# Coro2b (Coronin-2B), Mus musculus [Q8BH44]

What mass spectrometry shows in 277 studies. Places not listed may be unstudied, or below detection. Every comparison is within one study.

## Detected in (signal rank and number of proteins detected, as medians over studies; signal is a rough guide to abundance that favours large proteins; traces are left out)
podocytes [#84 of 3500 (1 study)]
glomeruli [#290 of 9700 (1 study)]
kidney glomerulus [#340 of 8800 (1 study)]
liver sinusoidal endothelial cells [#360 of 6500 (1 study)]
lens fiber cells [#290 of 2300 (1 study)]
thalamus [#600 of 5200 (2 studies, 520 to 680)]
neural retina [#730 of 6200 (2 studies, 610 to 850)]
liver endothelial cells [#600 of 4100 (1 study)]
prefrontal cortex [#710 of 5600 (4 studies, 640 to 830)]
glomerulus [#690 of 4200 (5 studies, 520 to 2200)]
glomerular endothelial cells [#700 of 4000 (1 study)]
hippocampus [#720 of 4100 (43 studies, middle half 620 to 940)]
cultured hippocampal neurons [#840 of 4400 (1 study)]
striatum [#920 of 5100 (9 studies, middle half 860 to 1200)]
brain [#960 of 5000 (44 studies, middle half 790 to 1200)]
Purkinje cells [#720 of 2600 (1 study)]
lens [#840 of 3100 (2 studies, 680 to 1000)]
cerebral cortex [#1000 of 4500 (15 studies, middle half 760 to 1300)]
mesangial cells [#940 of 3500 (1 study)]
ventral tegmental area [#960 of 3200 (1 study)]
hippocampal neurons [#1400 of 7300 (2 studies, 1200 to 1700)]
retina [#1100 of 4400 (13 studies, middle half 1100 to 1600)]
hypothalamus [#1300 of 6000 (7 studies, 890 to 2100)]
midbrain [#1200 of 5100 (1 study)]
medial prefrontal cortex [#850 of 2400 (1 study)]
cortical astrocytes [#1400 of 6500 (1 study)]
γδT17 cells [#1400 of 6100 (1 study)]
cerebellum [#1100 of 3600 (11 studies, middle half 880 to 1200)]
MIN6 cells [#1300 of 5600 (2 studies, 1100 to 1600)]
cortex [#950 of 2500 (3 studies, 280 to 960)]
dentate gyrus [#1200 of 3800 (2 studies, 1200 to 1300)]
frontal cortex [#1500 of 5400 (2 studies, 1000 to 2000)]
dorsal root ganglion [#1900 of 7900 (3 studies, 1500 to 2600)]
neocortex [#1600 of 5100 (1 study)]
motor cortex [#1000 of 2100 (1 study)]
caudate putamen [#870 of 1500 (1 study)]
primary neurons [#2200 of 9200 (1 study)]
olfactory bulb [#1600 of 4800 (2 studies, 1300 to 1900)]
nucleus accumbens [#950 of 1700 (4 studies, 640 to 1500)]
embryo head [#2000 of 7400 (1 study)]
corpus callosum [#1700 of 5100 (2 studies, 810 to 2500)]
brain endothelial cells [#1600 of 4300 (5 studies, 880 to 2000)]
cortico-hippocampal neurons [#1500 of 3800 (1 study)]
hippocampal CA pyramidal cell layer [#1500 of 3800 (1 study)]
mixed forebrain culture [#1500 of 3300 (1 study)]
astrocytes [#2200 of 6800 (2 studies, 1300 to 3000)]
thoracic aorta [#2300 of 7900 (1 study)]
somites [#2400 of 7800 (1 study)]
dentate gyrus granule cell layer [#1700 of 3700 (1 study)]
forebrain [#1900 of 4700 (2 studies, 1100 to 2700)]
subcutaneous adipose tissue [#2700 of 8700 (1 study)]
brainstem [#2100 of 5000 (2 studies, 1900 to 2200)]
NSC-34 cells [#2400 of 6300 (1 study)]
Hepa 1-6 cells [#2400 of 6100 (2 studies, 2300 to 2400)]
cardiomyocytes [#2300 of 5500 (1 study)]
visceral adipose tissue [#2900 of 8700 (1 study)]
lung [#2500 of 6400 (12 studies, middle half 2100 to 2900)]
cortical neurons (Mus musculus with West Nile virus) [#2200 of 4800 (1 study)]
cortical neurons [#2300 of 5500 (7 studies, 1000 to 3100)]
embryonic cerebral cortex [#2500 of 6200 (2 studies, 2400 to 2600)]
forebrain excitatory neurons [#2300 of 4700 (1 study)]
pancreatic islets [#2800 of 7200 (4 studies, 2000 to 3500)]
heart left ventricle [#2400 of 5100 (1 study)]
nucleus pulposus [#2200 of 4300 (1 study)]
spinal cord [#2000 of 3400 (4 studies, 1500 to 2200)]
neural progenitor cells [#2800 of 6300 (1 study)]
circle of Willis [#2300 of 4000 (1 study)]
hepatoma cells [#3400 of 8600 (1 study)]
B16-F10 cells [#3300 of 7400 (1 study)]
GT1-7 cells [#2500 of 4200 (1 study)]
embryonic stem cells [#3200 of 5800 (2 studies, 2500 to 3900)]
spinal cord stem cell cultures [#3000 of 4900 (1 study)]
brown adipose tissue [#3100 of 5400 (4 studies, 3100 to 3200)]
Neuro-2a cells [#3600 of 7200 (2 studies, 2400 to 4900)]
kidney [#3700 of 7100 (8 studies, middle half 3100 to 4200)]
neuroblastoma tumor [#4000 of 8200 (2 studies, 3800 to 4200)]
sciatic nerve [#3500 of 6400 (5 studies, 2300 to 4200)]
subcutaneous white adipose tissue [#3500 of 6100 (3 studies, 3200 to 4000)]
epididymal white adipose tissue [#3800 of 6700 (2 studies, 3600 to 4000)]
lung fibroblasts [#3900 of 7100 (1 study)]
posterior presomitic mesoderm [#4100 of 7400 (1 study)]
gonadal white adipocytes [#4200 of 7600 (1 study)]
gonadal adipose tissue [#3900 of 6400 (1 study)]
adipose tissue [#4000 of 6500 (1 study)]
C2C12 cells [#4400 of 7200 (1 study)]
N9 microglia [#4100 of 6300 (1 study)]
liver [#4300 of 6900 (10 studies, middle half 3700 to 5000)]
mini-oocytes [#4100 of 6000 (1 study)]
anterior presomitic mesoderm [#4800 of 7500 (1 study)]
hippocampal graft (Homo sapiens with Mus musculus) [#4900 of 7600 (1 study)]
stomach [#4900 of 7700 (3 studies, 3900 to 5600)]
large intestine [#5000 of 7300 (1 study)]

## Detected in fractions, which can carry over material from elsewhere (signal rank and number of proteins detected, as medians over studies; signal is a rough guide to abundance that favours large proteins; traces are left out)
cerebral cortex, synaptoneurosomes [#540 of 8600 (1 study)]
hippocampus, cytosol [#640 of 7800 (1 study)]
brain, synaptoneurosomes [#500 of 4300 (1 study)]
cortical neurons, membranes [#370 of 1900 (1 study)]
spinal cord, insoluble fraction [#570 of 3800 (1 study)]
neocortex, 80S ribosomes [#450 of 2200 (1 study)]
striatum, synaptosomes [#850 of 7800 (1 study)]
retina, membranes [#640 of 4200 (1 study)]
cerebral cortex, synaptosomes [#910 of 6400 (2 studies)]
hippocampus, FACS-sorted mossy fiber synaptosomes [#570 of 2400 (1 study)]
hippocampus, synaptosomes [#830 of 5000 (3 studies, 820 to 990)]
cerebral cortex, cytosol [#1100 of 8200 (1 study)]
cerebellum, synaptic membranes [#680 of 3000 (1 study)]
brain, membranes [#790 of 3900 (3 studies, 760 to 980)]
synaptosomes [#810 of 3000 (1 study)]
hippocampus, P2 membrane fraction [#850 of 2900 (1 study)]

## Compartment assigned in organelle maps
actin-binding proteins [cortical neurons]

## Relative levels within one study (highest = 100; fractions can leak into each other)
podocytes 100, glomerular endothelial cells 11, mesangial cells 6
brain 100, kidney 18, liver 16
brain 100, kidney 24, liver 24
brain 100, lung 23, subcutaneous white adipose tissue 13, gonadal adipose tissue 9, down to heart 5
dorsal root ganglion 100, dorsal spinal cord 88, sciatic nerve 41, paw skin 14

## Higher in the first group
4 weeks vs 1 week of age — brain of C57BL/6J mice — 2.6x (n=9)
Zbed6 knockout vs wild type — C2C12 mouse myoblast cells — 2.4x
Ndufs4 knockout vs non-targeting control — allograft tumors of mouse melanoma cells grown in C57BL/6 mice — 1.3x (n=4)

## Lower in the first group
CYLD-deficient vs wild-type, day 3 of reprogramming — mouse embryonic fibroblasts and early iPSC colonies during reprogramming with Yamanaka factors — 1.7x (n=3)
Klhl13 and Dusp9 heterozygous deletion vs XX wild type — female 1.8 XX mouse embryonic stem cells — 1.7x (n=6)
4 weeks vs 1 week of age — kidney of C57BL/6J mice — 1.6x (n=10)
hepatocyte Tsc1 knockout with RagA GTP vs wild type — livers of adult female mice after 24 h fasting — 1.7x (n=4)
bleomycin (21 days) vs PBS, in wild type — lung of adult C57BL/6J mice — 1.4x (n=3)
beta-cell Vps41 knockout vs floxed control — pancreatic islets of female mice — 1.6x (n=3)
4 weeks vs 1 week of age — spleen of C57BL/6J mice — quantified only in 1 week (n=10)
R6/2 vs non-carrier, both with astrocyte-targeted ZFP — striatum of mice — 1.9x (n=3)

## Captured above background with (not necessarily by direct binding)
astrocyte TurboID endfoot pull-down vs tdTomato control pull-down, both PBS-injected — streptavidin pull-downs of biotinylated proteins from isolated cortical blood vessels of adult mice with astrocyte-specific AAV expression — 2.9x (n=3)
Nex-TurboID vs wild type without TurboID — streptavidin pull-downs of biotinylated proteins from brain of adult mice — 2.2x (n=3)
alpha-adducin pull-down vs control IgG — co-immunoprecipitates from cultured mouse hippocampal neurons (DIV 20) — quantified only in adducin bait (n=2)
tagged Ago2 pull-down vs untagged control — anti-FLAG immunoprecipitates from mouse embryonic stem cells — 2.2x (n=3)
anti-DDX41 pull-down from wild-type vs IgG control pull-down — anti-DDX41 or IgG immunoprecipitates from mouse retina — 2.5x (n=4)

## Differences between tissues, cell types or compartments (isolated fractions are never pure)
brain capillary fraction vs whole brain lysate — Mus musculus — 1.7x higher (n=4)
isolated brain endothelial cells vs full brain tissue — Mus musculus — 2.2x lower (n=4)
cerebellum vs hippocampus, males — Mus musculus synaptic membranes — 1.8x higher (n=4)
kidney vs brain — Mus musculus — 5.7x lower (n=2)
kidney vs brain — Mus musculus — 4.2x lower (n=2)
liver vs brain — Mus musculus — 6.2x lower (n=2)
liver vs brain — Mus musculus — 4.2x lower (n=2)
lung vs liver, ZT7 — Mus musculus nuclear extract — 3.7x higher (n=3)
lung vs liver, ZT10 — Mus musculus nuclear extract — 4.4x higher (n=3)
podocytes vs endothelial cells — Mus musculus — 9.1x higher (n=5)